# N-Lactoylvaline

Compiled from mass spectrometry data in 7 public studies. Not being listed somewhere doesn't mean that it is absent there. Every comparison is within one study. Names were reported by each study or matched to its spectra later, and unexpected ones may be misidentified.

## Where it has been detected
• blood plasma (Homo sapiens) — 2 studies
• skeletal muscle (Bos taurus) — 1 study
• blood serum (Homo sapiens) — 1 study
• urine (Homo sapiens) — 1 study
• stomach contents (Mus musculus) — 1 study
• proximal small intestine contents (Mus musculus) — 1 study
• mid small intestine contents (Mus musculus) — 1 study
• distal small intestine contents (Mus musculus) — 1 study
• colon contents (Mus musculus) — 1 study
• blood plasma (Rattus norvegicus) — 1 study

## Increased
• luminal contents of the cecum of C57BL/6 mice; amoxicillin vs vehicle: 17-fold (n=6)
• luminal contents of the colon of C57BL/6 mice; amoxicillin vs vehicle: 6.7-fold (n=5)